MT-ATP8, ATP synthase F(0) complex subunit 8 in Oryctolagus cuniculus

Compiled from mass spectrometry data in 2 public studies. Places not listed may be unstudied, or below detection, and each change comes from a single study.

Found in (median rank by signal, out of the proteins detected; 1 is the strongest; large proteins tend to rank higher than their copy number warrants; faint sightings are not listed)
- liver [rank 210 of 1100 (1 study)]
- liver (Oryctolagus cuniculus with Rabbit haemorrhagic disease virus) [rank 310 of 1200 (1 study)]
- heart left ventricle [rank 630 of 4300 (1 study)]